RPL26 (Large ribosomal subunit protein uL24), Oryctolagus cuniculus

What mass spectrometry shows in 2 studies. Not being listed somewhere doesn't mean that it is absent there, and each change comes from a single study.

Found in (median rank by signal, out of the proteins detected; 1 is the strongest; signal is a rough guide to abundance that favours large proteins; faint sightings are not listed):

- liver | #100 of 1100 (1 study)
- liver (Oryctolagus cuniculus with Rabbit haemorrhagic disease virus) | #130 of 1200 (1 study)
- heart left ventricle | #1500 of 4300 (1 study)